# Danio rerio ndufa7, NADH dehydrogenase [ubiquinone] 1 alpha subcomplex subunit 7

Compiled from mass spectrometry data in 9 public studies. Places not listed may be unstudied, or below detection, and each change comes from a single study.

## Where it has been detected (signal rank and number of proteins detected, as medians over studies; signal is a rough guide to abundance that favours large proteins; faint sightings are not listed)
  ventricle	#280 of 5000 (1 study)
  atrium	#360 of 5300 (1 study)
  heart atrium	#250 of 830 (1 study)
  liver	#800 of 5200 (1 study)
  embryo	#670 of 2700 (2 studies, 320 to 1000)
  endothelial cells	#590 of 2000 (1 study)
  sperm	#1200 of 4700 (1 study)
  larval trunk	#1400 of 5700 (1 study)
  eye	#1100 of 2700 (1 study)